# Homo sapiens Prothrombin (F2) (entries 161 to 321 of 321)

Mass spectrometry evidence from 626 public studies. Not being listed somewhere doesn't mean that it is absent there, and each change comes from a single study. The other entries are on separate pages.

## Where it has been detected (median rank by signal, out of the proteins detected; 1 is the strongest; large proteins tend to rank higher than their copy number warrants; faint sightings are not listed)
* oral squamous cell carcinoma tissue	no. 870 of 1700 (1 study)
* heart left ventricle	no. 1200 of 3100 (5 studies, 680 to 2300)
* tumor	no. 1700 of 6200 (1 study)
* right ventricle myocardium	no. 1100 of 2600 (1 study)
* blood platelets	no. 1100 of 2600 (4 studies, 970 to 1300)
* metastatic tumor	no. 990 of 2100 (1 study)
* kidney	no. 1200 of 2700 (6 studies, 450 to 1200)
* skeletal muscle fibers	no. 1100 of 2400 (3 studies, 1000 to 1600)
* Ewing sarcoma xenograft tumors (Homo sapiens with Mus musculus)	no. 1700 of 5600 (1 study)
* platelets	no. 1300 of 3300 (6 studies, 430 to 2700)
* type 1 skeletal muscle fibers	no. 1000 of 1900 (1 study)
* chorionic villi	no. 900 of 1500 (1 study)
* kidney cortex	no. 1600 of 4600 (2 studies, 1400 to 1900)
* liver spheroids	no. 1800 of 5900 (1 study)
* type 2 skeletal muscle fibers	no. 1100 of 1900 (1 study)
* mature scar	no. 920 of 1400 (1 study)
* vertebra	no. 1900 of 5700 (1 study)
* fibroblastic foci	no. 1300 of 2700 (1 study)
* amnion	no. 1100 of 2100 (1 study)
* soleus muscle	no. 1500 of 3600 (1 study)
* skeletal muscle	no. 1300 of 2300 (14 studies, middle half 1100 to 1600)
* jejunal mucosa	no. 2200 of 6400 (1 study)
* ascending colon	no. 1300 of 2300 (1 study)
* colon goblet cells	no. 2500 of 6800 (1 study)
* exocrine pancreas parenchyma	no. 1500 of 2500 (1 study)
* hepatocytes	no. 2100 of 4500 (5 studies, 1400 to 2900)
* pancreas	no. 1600 of 2600 (5 studies, 1200 to 3700)
* rectal cancer	no. 2000 of 4000 (1 study)
* white matter	no. 2800 of 6900 (1 study)
* medulla oblongata	no. 1800 of 2900 (1 study)
* frontal cortex	no. 2600 of 5500 (2 studies, 2000 to 3100)
* myocardium	no. 1900 of 2800 (1 study)
* peripheral blood mononuclear cells	no. 2900 of 6500 (2 studies, 2400 to 3400)
* spleen	no. 2000 of 3200 (1 study)
* endometrium	no. 2300 of 4000 (1 study)
* hippocampus	no. 2500 of 4100 (2 studies, 2400 to 2600)
* honeycomb cyst airway	no. 2400 of 3500 (1 study)
* CA1 region of hippocampus	no. 3000 of 5300 (1 study)
* colorectal adenoma	no. 3100 of 5200 (2 studies, 2900 to 3300)
* neutrophils	no. 3100 of 5000 (1 study)
* Merkel cell carcinoma xenograft tumor (Homo sapiens with Mus musculus)	no. 4500 of 11000 (1 study)
* Huh7 xenograft tumor (Homo sapiens with Mus musculus)	no. 3000 of 4400 (1 study)
* cerebral cortex	no. 3500 of 5600 (3 studies, 2500 to 3500)
* prefrontal cortex	no. 5500 of 8500 (1 study)

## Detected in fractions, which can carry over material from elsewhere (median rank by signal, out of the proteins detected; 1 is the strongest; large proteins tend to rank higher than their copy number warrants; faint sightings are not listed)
* blood serum, pH 11 aqueous phase fraction	no. 9 of 180 (1 study)
* blood plasma, depleted of abundant proteins (Homo sapiens with Salmonella enterica)	no. 13 of 350 (1 study)
* cerebrospinal fluid, extracellular vesicles	no. 28 of 1300 (1 study)
* kidney machine perfusate, depleted of abundant proteins	no. 20 of 600 (1 study)
* synovial fluid, depleted of abundant proteins	no. 16 of 350 (1 study)
* ascites, depleted of abundant proteins	no. 20 of 420 (1 study)
* blood plasma, depleted of abundant proteins	no. 22 of 460 (40 studies, middle half 14 to 35)
* aorta, anion exchange early peak	no. 39 of 1200 (1 study)
* blood serum, depleted of abundant proteins	no. 26 of 420 (21 studies, middle half 20 to 31)
* amniotic fluid, depleted of abundant proteins (Homo sapiens with Human cytomegalovirus)	no. 42 of 960 (1 study)
* blood, depleted of abundant proteins	no. 37 of 710 (1 study)
* ascites, extracellular vesicles	no. 68 of 1600 (2 studies, 8 to 130)
* wound fluid, peptide fraction (<30 kDa filtrate)	no. 56 of 840 (1 study)
* breast adipose tissue, extracellular vesicles	no. 93 of 2300 (1 study)
* blood serum, pH 11 detergent phase fraction	no. 25 of 160 (1 study)
* leukocyte- and platelet-rich fibrin, culture medium	no. 61 of 900 (1 study)
* cord blood plasma, depleted of abundant proteins	no. 24 of 140 (1 study)
* cerebrospinal fluid, depleted of abundant proteins	no. 56 of 730 (4 studies, 47 to 76)
* bronchoalveolar lavage fluid, depleted of abundant proteins	no. 76 of 1200 (2 studies, 57 to 96)
* aqueous humor, depleted of abundant proteins	no. 52 of 530 (1 study)
* HepG2 cells, culture medium	no. 76 of 1100 (1 study)
* blood serum, peptide fraction	no. 28 of 140 (1 study)
* blood serum, pH 3 detergent phase fraction	no. 28 of 140 (1 study)
* primary hepatocytes, culture medium	no. 75 of 870 (1 study)
* vitreous humor, depleted of abundant proteins	no. 37 of 210 (1 study)
* blood serum, pH 7 aqueous phase fraction	no. 35 of 170 (1 study)
* amniotic fluid, extracellular vesicles	no. 170 of 3400 (3 studies, 87 to 440)
* blood serum, pH 3 aqueous phase fraction	no. 33 of 130 (1 study)
* blood serum, extracellular vesicles	no. 71 of 580 (2 studies, 44 to 98)
* aortic valve, core matrisome extract	no. 81 of 740 (1 study)
* pericardial fluid, depleted of abundant proteins	no. 59 of 380 (1 study)
* blood serum, pH 7 detergent phase fraction	no. 42 of 170 (1 study)
* skin, cellular extract	no. 120 of 1500 (1 study)
* blood plasma, extracellular vesicles	no. 96 of 780 (14 studies, middle half 46 to 190)
* urine, light chain extract	no. 46 of 160 (1 study)
* platelets, secretome	no. 160 of 1900 (1 study)
* placenta, extracellular matrix	no. 140 of 1100 (1 study)
* atherosclerotic plaque, culture medium	no. 93 of 470 (1 study)
* blood plasma, perchloric acid-soluble fraction	no. 120 of 660 (1 study)
* urine, extracellular vesicles	no. 140 of 960 (6 studies, 31 to 310)
* ascites, soluble fraction	no. 94 of 380 (1 study)
* blood plasma, extracellular vesicles (Homo sapiens with Leishmania infantum)	no. 89 of 300 (1 study)
* bone marrow, extracellular vesicles	no. 160 of 950 (1 study)
* blood serum, extracellular vesicles (Homo sapiens with Mycobacterium tuberculosis)	no. 110 of 390 (1 study)
* aorta, whole extract	no. 190 of 1200 (1 study)
* carotid atherosclerotic plaque, extracellular vesicles	no. 170 of 980 (2 studies, 150 to 200)
* hippocampus, lysis buffer extract	no. 380 of 4300 (1 study)
* cerebrospinal fluid, bead-enriched fraction	no. 170 of 880 (1 study)
* hemodialysis filter membrane eluate, eluate	no. 190 of 1000 (1 study)
* aorta, anion exchange late peak	no. 210 of 1200 (1 study)
* platelets, extracellular vesicles	no. 220 of 810 (1 study)
* aortic valve, extracellular vesicles	no. 230 of 900 (1 study)
* brain microvessels, microvessels	no. 380 of 1600 (1 study)
* appendix, lysosome-enriched fraction	no. 540 of 2100 (1 study)
* liver, microsomes	no. 970 of 3800 (1 study)
* retina, lysis buffer extract	no. 1000 of 4400 (1 study)
* hippocampus, RIPA buffer extract	no. 1100 of 4200 (1 study)

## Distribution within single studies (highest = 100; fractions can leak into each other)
* hepatocytes 100
* dermis 100, stratum corneum 41, subcutis 31, epidermis 16
* skull 100, pelvis 10, vertebra 8
* stromal vascular fraction 100, white adipose tissue 48, adipocytes 8
* fractions of blood plasma: depleted of abundant proteins 100, whole 12, extracellular vesicles 9
* blood plasma 100, dermal interstitial fluid 74, red blood cells 1
* fractions of aorta: anion exchange early peak 100, whole extract 7, anion exchange late peak 6
* fractions of aorta: whole extract 100, anion exchange late peak 39, heparin cation exchange peak 22

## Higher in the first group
* severe calcific aortic stenosis vs non-stenotic controls — aortic valve tissue from human patients — 2.7-fold (n=9)
* dilated cardiomyopathy vs healthy controls — blood plasma of adult humans depleted of 14 abundant proteins — 2.3-fold (n=25)
* subarachnoid hemorrhage vs control — cerebrospinal fluid from human patients — 1.6-fold (n=4)
* colorectal cancer vs adenoma — colorectal carcinoma tissue vs colorectal adenoma tissue — 1.8-fold (n=30)
* normal human serum vs heat-inactivated human serum — purified Chlamydia trachomatis L2 elementary bodies after incubation with human serum — 3.7-fold (n=3)
* two weeks vs one week in culture, untreated — 3D spheroids of primary human hepatocytes — 1.9-fold (n=3)
* aneurysm tissue without thrombus vs control aorta — infrarenal abdominal aorta tissue from human adults — 2.7-fold (n=5)
* hepatocellular carcinoma vs intrahepatic cholangiocarcinoma on normal liver — fresh-frozen tumour tissue from patients with liver or bile duct cancers — 4.3-fold (n=6)
* acinar cell carcinoma vs normal — formalin-fixed paraffin-embedded pancreas tissue from people — 3.8-fold (n=9)
* pancreatoblastoma vs normal — formalin-fixed paraffin-embedded pancreas tissue from people — 4.8-fold (n=9)
* pancreatic ductal adenocarcinoma vs normal — formalin-fixed paraffin-embedded pancreas tissue from people — 6.4-fold (n=9)
* Sertoli cell only syndrome vs obstructive azoospermia with normal spermatogenesis — formalin-fixed paraffin-embedded testis biopsies from men with azoospermia — 2.1-fold (n=9)
* CKD stage 3 vs healthy controls — urine of adult people — 2.1-fold (n=6)
* CKD stage 5 vs healthy controls — urine of adult people — 5.6-fold (n=6)
* CKD stage 5 vs CKD stage 1 — urine of adult people — 4.4-fold (n=9)
* reconditioning with whole blood vs decellularized — tissue-engineered human veins — 4.4-fold (n=15)
* osteoblastic vs osteolytic prostate cancer bone metastasis — decalcified lumbar vertebral cancellous bone from human cadavers — 2.4-fold (n=14)
* proliferative diabetic retinopathy vs idiopathic epiretinal membrane — vitreous humor of patients undergoing vitrectomy, depleted of abundant proteins — 1.8-fold (n=4)
* proliferative diabetic retinopathy vs age-related macular degeneration — vitreous humor of patients undergoing vitrectomy, depleted of abundant proteins — 2-fold (n=3)

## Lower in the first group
* adrenocortical tumour vs normal adrenal tissue — adrenal gland tissue from children — 2.3-fold (n=32)
* 7 days storage vs immediate processing, citrate tube — large extracellular vesicles isolated from blood plasma of healthy adults — 15-fold (n=3)
* preterm vs term birth, on day 1 of life — circulating extracellular vesicles from blood plasma of preterm neonates vs circulating extracellular vesicles from blood plasma of term neonates — 1.5-fold (n=5)
* third trimester vs first trimester, unassisted conception — blood plasma of women with a live birth after infertility — 1.7-fold (n=4)
* severe vs mild COVID-19 — extracellular vesicles isolated from human blood plasma — 1.7-fold (n=8)
* after vs before LVAD implantation in heart failure patients — blood plasma of human adults with end-stage heart failure — 2.1-fold (n=10)
* gastric carcinoma after surgery vs healthy controls — low molecular weight protein fraction of human serum — 1.7-fold (n=13)
* triple-negative breast tumor vs matched adjacent non-tumor tissue — surgically resected breast tissue from patients with triple-negative breast cancer — 2.9-fold (n=9)
* severe alcohol-related hepatitis vs healthy liver — RIPA-soluble protein fraction of human liver tissue — 3.1-fold (n=11)
* lung adenocarcinoma vs matched adjacent normal lung — surgically resected lung tissue from lung adenocarcinoma patients — 2.2-fold (n=22)
* diclofenac (6 h) vs untreated — primary human hepatocytes in culture — 1.6-fold (n=3)
* psoriatic lesional skin vs healthy skin — skin biopsies of human volunteers and psoriasis patients — 1.8-fold (n=5)

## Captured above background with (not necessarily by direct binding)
* UV photo-crosslinked vs non-crosslinked — human serum proteins bound to EndoTAG-1 liposomes — 14-fold (n=6, technical repeats)
* probe-labelled vs no-probe control, in tumor tissue — lung tumor tissue of non-small cell lung cancer patients — 10-fold (n=10)

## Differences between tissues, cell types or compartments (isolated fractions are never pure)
* primary adipocytes vs stromal vascular fraction — Homo sapiens — 13-fold lower (n=7)
* anion exchange early peak vs protein extract — guanidine-HCl extracts of thoracic aortic aneurysm tissue from patients — 12-fold higher (n=3)
* anion exchange late peak vs early peak — guanidine-HCl extracts of thoracic aortic aneurysm tissue from patients — 17-fold lower (n=3)
* anion exchange late peak vs protein extract — guanidine-HCl extracts of thoracic aortic aneurysm tissue from patients — 2.5-fold lower (n=4)
* heparin cation exchange peak vs protein extract — guanidine-HCl extracts of thoracic aortic aneurysm tissue from patients — 5.1-fold lower (n=4)
* EV-rich SEC fraction vs bulk protein SEC fraction — Homo sapiens ascites — 2-fold lower (n=12)
* extracellular vesicles vs neat plasma — Homo sapiens blood plasma — 2.3-fold lower (n=2, technical repeats)
* extracellular vesicles vs input CSF — Homo sapiens cerebrospinal fluid — 2.6-fold higher (n=2, technical repeats)
* yellow vs red HAVOC partition — FFPE IDH-wild-type glioblastoma tissue sections — 1.6-fold higher (n=3)
* hepatic stellate cells vs hepatocytes — Homo sapiens — quantified only in Hepatocytes (n=3)
* left atrium vs left ventricle — human heart tissue biopsies from patients undergoing mitral valve surgery — 2.2-fold higher (n=3)
* liver sinusoidal endothelial cells vs hepatocytes — Homo sapiens — quantified only in Hepatocytes (n=3)
* stroma vs tumor epithelium — Homo sapiens — 6.8-fold higher (n=15)
* red blood cells vs dermal interstitial fluid — Homo sapiens — 440-fold lower (n=5)
* skull vs pelvis — Homo sapiens — 7.4-fold higher (n=15)
* skull vs vertebra — Homo sapiens — 9.8-fold higher (n=15)
* subacromial bursa vs supraspinatus tendon — Homo sapiens — 2.9-fold lower (n=7)
* synovial fluid vs blood plasma — Homo sapiens — 1.7-fold lower (n=9)
* whole adipose tissue vs stromal vascular fraction — Homo sapiens — 2.1-fold lower (n=7)